Title: Equus caballus 6-phosphogluconolactonase (PGLS) [F6RL46]

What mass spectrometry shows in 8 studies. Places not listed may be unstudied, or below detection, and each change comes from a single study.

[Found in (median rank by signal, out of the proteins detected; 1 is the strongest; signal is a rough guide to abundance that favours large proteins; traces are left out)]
- superficial digital flexor tendon  rank 440 of 4600 (1 study)
- deep digital flexor tendon  rank 410 of 3900 (1 study)
- common digital extensor tendon  rank 430 of 3800 (1 study)
- articular cartilage  rank 460 of 3000 (1 study)
- myofibroblasts  rank 580 of 3200 (1 study)
- right ventricle  rank 720 of 4600 (1 study)
- right atrium  rank 720 of 3900 (2 studies, 650 to 780)
- left ventricle  rank 810 of 4500 (1 study)
- endometrium  rank 580 of 2000 (1 study)
- left atrium  rank 770 of 3100 (3 studies, 660 to 850)
- dental pulp  rank 490 of 880 (1 study)